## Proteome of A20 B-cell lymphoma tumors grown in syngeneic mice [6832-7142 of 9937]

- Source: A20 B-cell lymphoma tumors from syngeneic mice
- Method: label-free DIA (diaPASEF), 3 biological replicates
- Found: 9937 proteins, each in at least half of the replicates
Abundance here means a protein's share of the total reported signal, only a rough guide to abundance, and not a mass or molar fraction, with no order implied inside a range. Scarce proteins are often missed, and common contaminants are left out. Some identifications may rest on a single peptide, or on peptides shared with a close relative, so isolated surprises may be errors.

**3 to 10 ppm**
Abat (4-aminobutyrate aminotransferase, mitochondrial); Abca5 (Cholesterol transporter ABCA5); Abhd18 (Protein ABHD18); Abl1 (Tyrosine-protein kinase ABL1); Acap1 (Arf-GAP with coiled-coil, ANK repeat and PH domain-containing protein 1); Actr3b (Actin-related protein 3B); Acvr1 (Activin receptor type-1); Adcy9 (Adenylate cyclase type 9); Adgrf5 (Adhesion G protein-coupled receptor F5); Adgrl2 (Adhesion G protein-coupled receptor L2); Agap2 (Arf-GAP with GTPase, ANK repeat and PH domain-containing protein 2); Airim (AFG2-interacting ribosome maturation factor); Akap12 (A-kinase anchor protein 12); Aktip (AKT-interacting protein).
Aldh1l2 (Mitochondrial 10-formyltetrahydrofolate dehydrogenase); Alg13 (UDP-N-acetylglucosamine transferase subunit ALG13); Ankh (Mineralization regulator ANKH); Ankib1 (Ankyrin repeat and IBR domain-containing protein 1); Aox1 (Aldehyde oxidase 1); Ap3b2 (AP-3 complex subunit beta-2); Apex2 (DNA-(apurinic or apyrimidinic site) endonuclease 2); Apoc2 (Apolipoprotein C-II); Arhgap18 (Rho GTPase-activating protein 18); Asb6 (Ankyrin repeat and SOCS box protein 6); Atf2 (Cyclic AMP-dependent transcription factor ATF-2); Atf7ip (Activating transcription factor 7-interacting protein 1); Atg13 (Autophagy-related protein 13); Atn1 (Atrophin-1).
Atp1a3 (Sodium/potassium-transporting ATPase subunit alpha-3); Atrip (ATR-interacting protein); B4galt3 (Beta-1,4-galactosyltransferase 3); B4galt7 (Beta-1,4-galactosyltransferase 7); Bach2 (Transcription regulator protein BACH2); Bag3 (BAG family molecular chaperone regulator 3); Bbs7 (BBSome complex member BBS7); Bend5 (BEN domain-containing protein 5); Bicra (BRD4-interacting chromatin-remodeling complex-associated protein); Bin3 (Bridging integrator 3); Bloc1s2 (Biogenesis of lysosome-related organelles complex 1 subunit 2); Bmf (Bcl-2-modifying factor); Brms1 (Breast cancer metastasis-suppressor 1 homolog); C8b (Complement component C8 beta chain).
Cacfd1 (Calcium channel flower homolog); Casd1 (N-acetylneuraminate (7)9-O-acetyltransferase); Caskin2 (Caskin-2); Cast (Calpastatin); Ccdc91 (Coiled-coil domain-containing protein 91); Ccnd3 (G1/S-specific cyclin-D3); Ccr2 (C-C chemokine receptor type 2); Cd177 (CD177 antigen); Cd300ld3 (CMRF35-like molecule 3); Cd34 (Hematopoietic progenitor cell antigen CD34); Cd86 (T-lymphocyte activation antigen CD86); Cdca2 (Cell division cycle-associated protein 2); Cenpo (Centromere protein O); Cenps (Centromere protein S).
Cep41 (Centrosomal protein of 41 kDa); Cep78 (Centrosomal protein of 78 kDa); Cep97 (Centrosomal protein of 97 kDa); Cfap36 (Cilia- and flagella-associated protein 36); Chpt1 (Cholinephosphotransferase 1); Chsy1 (Chondroitin sulfate synthase 1); Ckap2l (Cytoskeleton-associated protein 2-like); Cldn5 (Claudin-5); Clec5a (C-type lectin domain family 5 member A); Cnnm4 (Metal transporter CNNM4); Cnot4 (CCR4-NOT transcription complex subunit 4); Cnot6 (CCR4-NOT transcription complex subunit 6); Cpm (Carboxypeptidase M); Csgalnact2 (Chondroitin sulfate N-acetylgalactosaminyltransferase 2).
Csnk1e (Casein kinase I isoform epsilon); Ctso (Cathepsin O); Cyp39a1 (24-hydroxycholesterol 7-alpha-hydroxylase); D17h6s53e (Uncharacterized protein C6orf47 homolog); Dapp1 (Dual adapter for phosphotyrosine and 3-phosphotyrosine and 3-phosphoinositide); Dcun1d2 (DCN1-like protein 2); Ddx25 (ATP-dependent RNA helicase DDX25); Dennd1a (DENN domain-containing protein 1A); Desi1 (Desumoylating isopeptidase 1); Diaph2 (Protein diaphanous homolog 2); Dipk1a (Divergent protein kinase domain 1A); Dnm1 (Dynamin-1); Dock5 (Dedicator of cytokinesis protein 5); Dock6 (Dedicator of cytokinesis protein 6).
Dsp (Desmoplakin); Dus2 (tRNA-dihydrouridine(20) synthase [NAD(P)+]-like); Dus4l (tRNA-dihydrouridine(20a/20b) synthase [NAD(P)+]-like); Dusp19 (Dual specificity protein phosphatase 19); Eapp (E2F-associated phosphoprotein); Efr3b (Protein EFR3 homolog B); Eif2ak3 (Eukaryotic translation initiation factor 2-alpha kinase 3); Eif4e3 (Eukaryotic translation initiation factor 4E type 3); Elf1 (ETS-related transcription factor Elf-1); Epc2 (Enhancer of polycomb homolog 2); F10 (Coagulation factor X); Fbxo11 (F-box only protein 11); Fbxo2 (F-box only protein 2); Fbxo30 (F-box only protein 30).
Fbxo42 (F-box only protein 42); Fbxo6 (F-box only protein 6); Fbxw8 (F-box/WD repeat-containing protein 8); Fcmr (Immunoglobulin mu Fc receptor); Fem1aa (Protein fem-1 homolog A-A); Fer (Tyrosine-protein kinase Fer); Fgd3 (FYVE, RhoGEF and PH domain-containing protein 3); Fignl1 (Fidgetin-like protein 1); Fktn (Ribitol-5-phosphate transferase FKTN); Fmo1 (Flavin-containing monooxygenase 1); Foxp4 (Forkhead box protein P4); Fsd1l (FSD1-like protein); Fuca2 (Plasma alpha-L-fucosidase); Galnt4 (Polypeptide N-acetylgalactosaminyltransferase 4).
Gas7 (Growth arrest-specific protein 7); Get1 (Guided entry of tail-anchored proteins factor 1); Ggta1 (N-acetyllactosaminide alpha-1,3-galactosyltransferase); Gmcl1 (Germ cell-less protein-like 1); Golga4 (Golgin subfamily A member 4); Gpx7 (Glutathione peroxidase 7); Gpx8 (Probable glutathione peroxidase 8); Haspin (Serine/threonine-protein kinase haspin); Havcr1 (Hepatitis A virus cellular receptor 1 homolog); Hmgn2 (Non-histone chromosomal protein HMG-17); Hnf1a (Hepatocyte nuclear factor 1-alpha); Hps1 (BLOC-3 complex member HPS1); Hs6st1 (Heparan-sulfate 6-O-sulfotransferase 1); Ice1 (Little elongation complex subunit 1).
Icmt (Protein-S-isoprenylcysteine O-methyltransferase); Ifi203 (Interferon-activable protein 203); Ifit3 (Interferon-induced protein with tetratricopeptide repeats 3); Ighmbp2 (DNA-binding protein SMUBP-2); Il21r (Interleukin-21 receptor); Inpp4a (Inositol polyphosphate-4-phosphatase type I A); Inpp4b (Type II inositol 3,4-bisphosphate 4-phosphatase); Ip6k1 (Inositol hexakisphosphate kinase 1); Itga9 (Integrin alpha-9); Itgb1bp1 (Integrin beta-1-binding protein 1); Jaml (Junctional adhesion molecule-like); Jmjd1c (Probable JmjC domain-containing histone demethylation protein 2C); Jmjd7 (Bifunctional peptidase and (3S)-lysyl hydroxylase Jmjd7); Kdm5b (Lysine-specific demethylase 5B).
Kdm7a (Lysine-specific demethylase 7A); Kif1b (Kinesin-like protein KIF1B); Kmt5a (N-lysine methyltransferase KMT5A); Kxd1 (KxDL motif-containing protein 1); Kyat1 (Kynurenine--oxoglutarate transaminase 1); L3mbtl3 (Lethal(3)malignant brain tumor-like protein 3); Lcmt2 (tRNA wybutosine-synthesizing protein 4); Lkaaear1 (Protein LKAAEAR1); Luzp1 (Leucine zipper protein 1); Lztr1 (Leucine-zipper-like transcriptional regulator 1); Maco1 (Macoilin); Macroh2a2 (Core histone macro-H2A.2); Map4k2 (Mitogen-activated protein kinase kinase kinase kinase 2); Mbtps2 (Membrane-bound transcription factor site-2 protease).
Med12 (Mediator of RNA polymerase II transcription subunit 12); Med29 (Mediator of RNA polymerase II transcription subunit 29); Metap1d (Methionine aminopeptidase 1D, mitochondrial); Mfsd14b (Hippocampus abundant transcript-like protein 1); Midn (Midnolin); Mink1 (Misshapen-like kinase 1); Mknk1 (MAP kinase-interacting serine/threonine-protein kinase 1); Mnt (Max-binding protein MNT); Mpv17 (Mitochondrial inner membrane protein Mpv17); Mpv17l2 (Mpv17-like protein 2); Msln (Mesothelin); Mttp (Microsomal triglyceride transfer protein large subunit); Mug2 (Murinoglobulin-2); Mvb12a (Multivesicular body subunit 12A).
Mysm1 (Deubiquitinase MYSM1); Nab1 (NGFI-A-binding protein 1); Naprt (Nicotinate phosphoribosyltransferase); Nbr1 (Next to BRCA1 gene 1 protein); Ncoa3 (Nuclear receptor coactivator 3); Ncoa6 (Nuclear receptor coactivator 6); Nlrp10 (NACHT, LRR and PYD domains-containing protein 10); Npr1 (Atrial natriuretic peptide receptor 1); Nr1h2 (Oxysterols receptor LXR-beta); Nufip1 (FMR1-interacting protein NUFIP1); Numbl (Numb-like protein); Obsl1 (Obscurin-like protein 1); Osgepl1 (tRNA N6-adenosine threonylcarbamoyltransferase, mitochondrial); P01647 (Ig kappa chain V-V region HP 124E1).
P01680 (Ig kappa chain V-IV region S107B); Pacsin1 (Protein kinase C and casein kinase substrate in neurons protein 1); Pagr1a (PAXIP1-associated glutamate-rich protein 1A); Palmd (Palmdelphin); Pcdh19 (Protocadherin-19); Pdcd1lg2 (Programmed cell death 1 ligand 2); Pdlim4 (PDZ and LIM domain protein 4); Pex11a (Peroxisomal membrane protein 11A); Pex19 (Peroxisomal biogenesis factor 19); Pigq (Phosphatidylinositol N-acetylglucosaminyltransferase subunit Q); Pld2 (Phospholipase D2); Plekhm1 (Pleckstrin homology domain-containing family M member 1); Plekho1 (Pleckstrin homology domain-containing family O member 1); Plp1 (Myelin proteolipid protein).
Pnpla2 (Patatin-like phospholipase domain-containing protein 2); Polr3g (DNA-directed RNA polymerase III subunit RPC7); Ppp1r11 (E3 ubiquitin-protein ligase PPP1R11); Ppp1r2 (Protein phosphatase inhibitor 2); Ppp1r37 (Protein phosphatase 1 regulatory subunit 37); Prorp (Mitochondrial ribonuclease P catalytic subunit); Proz (Vitamin K-dependent protein Z); Ptcd1 (Pentatricopeptide repeat-containing protein 1, mitochondrial); Ptgfrn (Prostaglandin F2 receptor negative regulator); Ptgs1 (Prostaglandin G/H synthase 1); Ptp4a1 (Protein tyrosine phosphatase type IVA 1); Ptpre (Receptor-type tyrosine-protein phosphatase epsilon); Q8BN57 (Protein C3orf33 homolog); Q8R092 (Protein C1orf43 homolog).
Q91WD4 (UPF0415 protein C7orf25 homolog); Q9D2X8 (Uncharacterized protein C8orf76 homolog); Rab13 (Ras-related protein Rab-13); Rab3a (Ras-related protein Rab-3A); Rad51b (DNA repair protein RAD51 homolog 2); Rai14 (Ankycorbin); Rassf1 (Ras association domain-containing protein 1); Rbm4b (RNA-binding protein 4B); Rbms2 (RNA-binding motif, single-stranded-interacting protein 2); Recql4 (ATP-dependent DNA helicase Q4); Rgs10 (Regulator of G-protein signaling 10); Ripor2 (Rho family-interacting cell polarization regulator 2); Rmnd5b (E3 ubiquitin-protein transferase RMND5B); Rnf115 (E3 ubiquitin-protein ligase RNF115).
Rnf139 (E3 ubiquitin-protein ligase RNF139); Rnf185 (E3 ubiquitin-protein ligase RNF185); Rnf26 (E3 ubiquitin-protein ligase RNF26); Rnpepl1 (Aminopeptidase RNPEPL1); Rtf2 (Replication termination factor 2); Sav1 (Protein salvador homolog 1); Scamp1 (Secretory carrier-associated membrane protein 1); Scd1 (Acyl-CoA desaturase 1); Scnm1 (Sodium channel modifier 1); Scrn1 (Secernin-1); Sema4a (Semaphorin-4A); Serac1 (Protein SERAC1); Serpina10 (Protein Z-dependent protease inhibitor); Serpina1d (Alpha-1-antitrypsin 1-4).
Sfi1 (Protein SFI1 homolog); Simc1 (SUMO-interacting motif-containing protein 1); Sirt4 (NAD-dependent protein lipoamidase sirtuin-4, mitochondrial); Slc17a5 (Sialin); Slc20a2 (Sodium-dependent phosphate transporter 2); Slc25a31 (ADP/ATP translocase 4); Slc26a11 (Sodium-independent sulfate anion transporter); Slc2a6 (Solute carrier family 2, facilitated glucose transporter member 6); Slc30a3 (Probable proton-coupled zinc antiporter SLC30A3); Slc36a1 (Proton-coupled amino acid transporter 1); Slc6a8 (Sodium- and chloride-dependent creatine transporter 1); Smim7 (Small integral membrane protein 7); Snx10 (Sorting nexin-10); Srek1ip1 (Protein SREK1IP1).
Stab1 (Stabilin-1); Stx2 (Syntaxin-2); Suco (SUN domain-containing ossification factor); Taf11 (Transcription initiation factor TFIID subunit 11); Taf1a (TATA box-binding protein-associated factor RNA polymerase I subunit A); Taf3 (Transcription initiation factor TFIID subunit 3); Tango6 (Transport and Golgi organization protein 6 homolog); Tbc1d24 (TBC1 domain family member 24); Tbx4 (T-box transcription factor TBX4); Tcf25 (Ribosome quality control complex subunit TCF25); Tdg (G/T mismatch-specific thymine DNA glycosylase); Tecpr1 (Tectonin beta-propeller repeat-containing protein 1); Tep1 (Telomerase protein component 1); Tgif2 (Homeobox protein TGIF2).
Tifa (TRAF-interacting protein with FHA domain-containing protein A); Tle3 (Transducin-like enhancer protein 3); Tle5 (TLE family member 5); Tmem102 (Transmembrane protein 102); Tmem107 (Transmembrane protein 107); Tmem129 (E3 ubiquitin-protein ligase TM129); Tmem184b (Transmembrane protein 184B); Tmem185b (Transmembrane protein 185B); Tmem53 (Transmembrane protein 53); Tmem87b (Transmembrane protein 87B); Tmem9 (Proton-transporting V-type ATPase complex assembly regulator TMEM9); Tmlhe (Trimethyllysine dioxygenase, mitochondrial); Top3a (DNA topoisomerase 3-alpha); Tor4a (Torsin-4A).
Tpmt (Thiopurine S-methyltransferase); Tpst2 (Protein-tyrosine sulfotransferase 2); Trim12a (Tripartite motif-containing protein 12A); Trpc4ap (Short transient receptor potential channel 4-associated protein); Ttc14 (Tetratricopeptide repeat protein 14); Ttc17 (Tetratricopeptide repeat protein 17); Ttc38 (Tetratricopeptide repeat protein 38); Txnrd3 (Thioredoxin reductase 3); Tysnd1 (Peroxisomal leader peptide-processing protease); Uimc1 (BRCA1-A complex subunit RAP80); Uqcr11 (Cytochrome b-c1 complex subunit 10); Usp45 (Ubiquitin carboxyl-terminal hydrolase 45); Wdr13 (WD repeat-containing protein 13); Wdr90 (WD repeat-containing protein 90).
Xiap (E3 ubiquitin-protein ligase XIAP); Xlr (X-linked lymphocyte-regulated protein PM1); Xrcc3 (DNA repair protein XRCC3); Yipf1 (Protein YIPF1); Zbtb1 (Zinc finger and BTB domain-containing protein 1); Zbtb14 (Zinc finger and BTB domain-containing protein 14); Zbtb7a (Zinc finger and BTB domain-containing protein 7A); Zdhhc16 (Palmitoyltransferase ZDHHC16); Zeb1 (Zinc finger E-box-binding homeobox 1); Zfp62 (Zinc finger protein 62); Zmat5 (Zinc finger matrin-type protein 5); Zmiz1 (Zinc finger MIZ domain-containing protein 1); Zmiz2 (Zinc finger MIZ domain-containing protein 2); Znf106 (Zinc finger protein 106).
Znf24 (Zinc finger protein 24); Znf263 (Zinc finger protein 263); Znf451 (E3 SUMO-protein ligase ZNF451).